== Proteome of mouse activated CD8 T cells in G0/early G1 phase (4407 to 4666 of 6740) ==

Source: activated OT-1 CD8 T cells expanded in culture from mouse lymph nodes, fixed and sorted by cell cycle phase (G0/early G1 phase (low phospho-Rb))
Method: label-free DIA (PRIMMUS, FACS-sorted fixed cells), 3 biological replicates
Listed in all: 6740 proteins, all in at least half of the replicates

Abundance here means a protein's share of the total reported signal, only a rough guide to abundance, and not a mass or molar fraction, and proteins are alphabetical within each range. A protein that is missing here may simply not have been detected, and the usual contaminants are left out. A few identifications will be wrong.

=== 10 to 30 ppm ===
Aars2 Alanine--tRNA ligase, mitochondrial
Aasdhppt L-aminoadipate-semialdehyde dehydrogenase-phosphopantetheinyl transferase
Abcd3 ATP-binding cassette sub-family D member 3
Abhd11 sn-1-specific diacylglycerol lipase ABHD11
Acd Adrenocortical dysplasia protein
Actn2 Alpha-actinin-2
Actr5 Actin-related protein 5
Actr8 Actin-related protein 8
Aftph Aftiphilin
Agpat2 1-acyl-sn-glycerol-3-phosphate acyltransferase beta
Ambra1 Activating molecule in BECN1-regulated autophagy protein 1
Ankmy2 Ankyrin repeat and MYND domain-containing protein 2
Ankrd13a Ankyrin repeat domain-containing protein 13A
Ankrd46 Ankyrin repeat domain-containing protein 46
Anks1a Ankyrin repeat and SAM domain-containing protein 1A
Anxa3 Annexin A3
Ap1s2 AP-1 complex subunit sigma-2
Aph1a Gamma-secretase subunit APH-1A
Apip Methylthioribulose-1-phosphate dehydratase
Arhgef5 Rho guanine nucleotide exchange factor 5
Ark2n Protein ARK2N
Asb6 Ankyrin repeat and SOCS box protein 6
Ate1 Arginyl-tRNA--protein transferase 1
Atg5 Autophagy protein 5
Atm Serine-protein kinase ATM
Atp13a3 Polyamine-transporting ATPase 13A3
Atp6ap1 V-type proton ATPase subunit S1
Avl9 Late secretory pathway protein AVL9 homolog
B3gat3 Galactosylgalactosylxylosylprotein 3-beta-glucuronosyltransferase 3
Bap1 Ubiquitin carboxyl-terminal hydrolase BAP1
Bcam Basal cell adhesion molecule
Bcas3 BCAS3 microtubule associated cell migration factor
Bloc1s1 Biogenesis of lysosome-related organelles complex 1 subunit 1
Bloc1s2 Biogenesis of lysosome-related organelles complex 1 subunit 2
Borcs5 BLOC-1-related complex subunit 5
Bpnt2 Golgi-resident adenosine 3',5'-bisphosphate 3'-phosphatase
Brd8 Bromodomain-containing protein 8
Calhm6 Calcium homeostasis modulator protein 6
Capn7 Calpain-7
Ccdc134 Coiled-coil domain-containing protein 134
Ccdc59 Thyroid transcription factor 1-associated protein 26
Ccnl1 Cyclin-L1
Cdc45 Cell division control protein 45 homolog
Cdk2ap1 Cyclin-dependent kinase 2-associated protein 1
Cdkn1b Cyclin-dependent kinase inhibitor 1B
Cdkn2b Cyclin-dependent kinase 4 inhibitor B
Cep250 Centrosome-associated protein CEP250
Cetn3 Centrin-3
Cib1 Calcium and integrin-binding protein 1
Ckb Creatine kinase B-type
Clcc1 Chloride channel CLIC-like protein 1
Clcn3 H(+)/Cl(-) exchange transporter 3
Cnbp CCHC-type zinc finger nucleic acid binding protein
Coq8a Atypical kinase COQ8A, mitochondrial
Coq9 Ubiquinone biosynthesis protein COQ9, mitochondrial
Cox10 Protoheme IX farnesyltransferase, mitochondrial
Cox15 Heme A synthase COX15
Cradd Death domain-containing protein CRADD
Crbn Protein cereblon
Cst3 Cystatin-C
Ctdnep1 CTD nuclear envelope phosphatase 1
Ctla4 Cytotoxic T-lymphocyte protein 4
Cyb5r4 Cytochrome b5 reductase 4
Cytip Cytohesin-interacting protein
Dipk1b Divergent protein kinase domain 1B
Dnph1 5-hydroxymethyl-dUMP N-hydrolase
Dsn1 Kinetochore-associated protein DSN1 homolog
Dsp Desmoplakin
Dvl3 Segment polarity protein dishevelled homolog DVL-3
Ehhadh Peroxisomal bifunctional enzyme
Ehmt1 Histone-lysine N-methyltransferase EHMT1
Eif4e3 Eukaryotic translation initiation factor 4E type 3
Emc10 ER membrane protein complex subunit 10
Ep400 E1A-binding protein p400
Eps8 Epidermal growth factor receptor kinase substrate 8
Ercc4 DNA repair endonuclease XPF
Ergic3 Endoplasmic reticulum-Golgi intermediate compartment protein 3
Erlin1 Erlin-1
Faim Fas apoptotic inhibitory molecule 1
Fbxl12 F-box/LRR-repeat protein 12
Fbxl8 F-box/LRR-repeat protein 8
Fbxo3 F-box only protein 3
Fdft1 Squalene synthase
Fgl2 Fibroleukin
Fiz1 Flt3-interacting zinc finger protein 1
Fntb Protein farnesyltransferase subunit beta
Fto Alpha-ketoglutarate-dependent dioxygenase FTO
Galnt6 Polypeptide N-acetylgalactosaminyltransferase 6
Gcfc2 Intron Large complex component GCFC2
Gdpgp1 GDP-D-glucose phosphorylase 1
Gfer FAD-linked sulfhydryl oxidase ALR
Gga2 ADP-ribosylation factor-binding protein GGA2
Ggct Gamma-glutamylcyclotransferase
Ggh Gamma-glutamyl hydrolase
Gpatch8 G patch domain-containing protein 8
Gramd2b GRAM domain-containing protein 2B
Grcc10 Protein C10
Hars2 Histidine--tRNA ligase, mitochondrial
Haus7 HAUS augmin-like complex subunit 7
Hdac4 Histone deacetylase 4
Hdhd2 Haloacid dehalogenase-like hydrolase domain-containing protein 2
Helz Probable helicase with zinc finger domain
Herc2 E3 ubiquitin-protein ligase HERC2
Hid1 Protein HID1
Hkdc1 Hexokinase HKDC1
Hspa13 Heat shock 70 kDa protein 13
Idh1 Isocitrate dehydrogenase [NADP] cytoplasmic
Ing3 Inhibitor of growth protein 3
Ino80 Chromatin-remodeling ATPase INO80
Itgae Integrin alpha-E
Jmjd1c Probable JmjC domain-containing histone demethylation protein 2C
Kat2a Histone acetyltransferase KAT2A
Katnal1 Katanin p60 ATPase-containing subunit A-like 1
Kif22 Kinesin-like protein KIF22
Kif23 Kinesin-like protein KIF23
Klhl25 Kelch-like protein 25
Klhl9 Kelch-like protein 9
Krit1 Krev interaction trapped protein 1
Lama2 Laminin subunit alpha-2
Lamtor2 Ragulator complex protein LAMTOR2
Lgals8 Galectin-8
Lias Lipoyl synthase, mitochondrial
Llgl1 Lethal(2) giant larvae protein homolog 1
Lmf1 Lipase maturation factor 1
Lpin1 Phosphatidate phosphatase LPIN1
Lrrc8a Volume-regulated anion channel subunit LRRC8A
Lsm1 U6 snRNA-associated Sm-like protein LSm1
Lsm10 U7 snRNA-associated Sm-like protein LSm10
Maip1 m-AAA protease-interacting protein 1, mitochondrial
Mast4 Microtubule-associated serine/threonine-protein kinase 4
Mau2 MAU2 chromatid cohesion factor homolog
Maz Myc-associated zinc finger protein
Mccc1 Methylcrotonoyl-CoA carboxylase subunit alpha, mitochondrial
Med10 Mediator of RNA polymerase II transcription subunit 10
Med12 Mediator of RNA polymerase II transcription subunit 12
Med18 Mediator of RNA polymerase II transcription subunit 18
Med20 Mediator of RNA polymerase II transcription subunit 20
Med27 Mediator of RNA polymerase II transcription subunit 27
Med29 Mediator of RNA polymerase II transcription subunit 29
Med4 Mediator of RNA polymerase II transcription subunit 4
Mef2d Myocyte-specific enhancer factor 2D
Mfsd5 Molybdate-anion transporter
Mga MAX gene-associated protein
Mier1 Mesoderm induction early response protein 1
Mios GATOR2 complex protein MIOS
Mis12 Protein MIS12 homolog
Mitd1 MIT domain-containing protein 1
Mkrn2 E3 ubiquitin-protein ligase makorin-2
Mrpl33 Large ribosomal subunit protein bL33m
Mrpl52 Large ribosomal subunit protein mL52
Msl2 E3 ubiquitin-protein ligase MSL2
Mtmr6 Phosphatidylinositol-3,5-bisphosphate 3-phosphatase MTMR6
Myl1 Myosin light chain 1/3, skeletal muscle isoform
Nadk NAD kinase
Nagk N-acetyl-D-glucosamine kinase
Nfyb Nuclear transcription factor Y subunit beta
Nme7 Nucleoside diphosphate kinase homolog 7
Nqo2 Ribosyldihydronicotinamide dehydrogenase [quinone]
Nsd1 Histone-lysine N-methyltransferase, H3 lysine-36 specific
Nt5dc3 5'-nucleotidase domain-containing protein 3
Ntpcr Cancer-related nucleoside-triphosphatase homolog
Nxt1 NTF2-related export protein 1
Paox Peroxisomal N(1)-acetyl-spermine/spermidine oxidase
Pcyox1 Prenylcysteine oxidase 1
Pdzd8 PDZ domain-containing protein 8
Pex11b Peroxisomal membrane protein 11B
Pex16 Peroxisomal membrane protein PEX16
Pex3 Peroxisomal biogenesis factor 3
Pisd Phosphatidylserine decarboxylase proenzyme, mitochondrial
Plekhg2 Pleckstrin homology domain-containing family G member 2
Ppfia2 Liprin-alpha-2
Ppp3cc Serine/threonine-protein phosphatase 2B catalytic subunit gamma isoform
Prdm10 PR domain zinc finger protein 10
Prmt6 Protein arginine N-methyltransferase 6
Proser1 Proline and serine-rich protein 1
Prune1 Exopolyphosphatase PRUNE1
Prxl2a Peroxiredoxin-like 2A
Q80WR5 UPF0688 protein C1orf174 homolog
Q91V76 Ester hydrolase C11orf54 homolog
Rab37 Ras-related protein Rab-37
Rabep1 Rab GTPase-binding effector protein 1
Raf1 RAF proto-oncogene serine/threonine-protein kinase
Rai1 Retinoic acid-induced protein 1
Ranbp10 Ran-binding protein 10
Rarg Retinoic acid receptor gamma
Rasa4 Ras GTPase-activating protein 4
Rb1 Retinoblastoma-associated protein
Rb1cc1 RB1-inducible coiled-coil protein 1
Rbm45 RNA-binding protein 45
Rc3h1 Roquin-1
Rfk Riboflavin kinase
Rnf169 E3 ubiquitin-protein ligase RNF169
Rnf214 RING finger protein 214
Rpp40 Ribonuclease P protein subunit p40
Rras Ras-related protein R-Ras
Rreb1 Ras-responsive element-binding protein 1
Sars2 Serine--tRNA ligase, mitochondrial
Sass6 Spindle assembly abnormal protein 6 homolog
Scaf1 Splicing factor, arginine/serine-rich 19
Scyl3 Protein-associating with the carboxyl-terminal domain of ezrin
Selenoo Protein adenylyltransferase SelO, mitochondrial
Sema4b Semaphorin-4B
Serhl Serine hydrolase-like protein
Sgf29 SAGA-associated factor 29
Sharpin Sharpin
Sipa1l1 Signal-induced proliferation-associated 1-like protein 1
Sirt1 NAD-dependent protein deacetylase sirtuin-1
Slc25a17 Peroxisomal membrane protein PMP34
Slfn5 Schlafen family member 5
Slfn9 Schlafen family member 9
Slmap Sarcolemmal membrane-associated protein
Smpd2 Sphingomyelin phosphodiesterase 2
Snip1 Smad nuclear-interacting protein 1
Snx18 Sorting nexin-18
Spc24 Kinetochore protein Spc24
Spryd4 SPRY domain-containing protein 4
Sra1 Steroid receptor RNA activator 1
St8sia1 Alpha-N-acetylneuraminide alpha-2,8-sialyltransferase
Stambpl1 AMSH-like protease
Stx17 Syntaxin-17
Taf1c TATA box-binding protein-associated factor RNA polymerase I subunit C
Taf5l TAF5-like RNA polymerase II p300/CBP-associated factor-associated factor 65 kDa subunit 5L
Taf8 Transcription initiation factor TFIID subunit 8
Tapt1 Transmembrane anterior posterior transformation protein 1
Tbc1d10b TBC1 domain family member 10B
Tbc1d9b TBC1 domain family member 9B
Tbp TATA-box-binding protein
Tbx21 T-box transcription factor TBX21
Tdg G/T mismatch-specific thymine DNA glycosylase
Tet3 Methylcytosine dioxygenase TET3
Tex2 Testis-expressed protein 2
Tex264 Testis-expressed protein 264 homolog
Tgfbr2 TGF-beta receptor type-2
Tgs1 Trimethylguanosine synthase
Thap11 THAP domain-containing protein 11
Thg1l Probable tRNA(His) guanylyltransferase
Tjp2 Tight junction protein 2
Tmem106b Transmembrane protein 106B
Tmf1 TATA element modulatory factor
Tnip2 TNFAIP3-interacting protein 2
Topbp1 DNA topoisomerase 2-binding protein 1
Trmt11 tRNA (guanine(10)-N(2))-methyltransferase TRMT11
Tsen34 tRNA-splicing endonuclease subunit Sen34
Tubgcp6 Gamma-tubulin complex component 6
Txlng Gamma-taxilin
Txndc15 Thioredoxin domain-containing protein 15
Txnip Thioredoxin-interacting protein
Ubash3b Ubiquitin-associated and SH3 domain-containing protein B
Ube2v2 Ubiquitin-conjugating enzyme E2 variant 2
Uqcc2 Ubiquinol-cytochrome c reductase complex assembly factor 2
Vmp1 Vacuole membrane protein 1
Vti1a Vesicle transport through interaction with t-SNAREs homolog 1A
Wdr73 Integrator complex assembly factor WDR73
Wdr81 WD repeat-containing protein 81
Wdr91 WD repeat-containing protein 91
Zfp91 E3 ubiquitin-protein ligase ZFP91
Zfyve19 Abscission/NoCut checkpoint regulator
Znf668 Zinc finger protein 668
Znf865 Zinc finger protein 865
Zyg11b Protein zyg-11 homolog B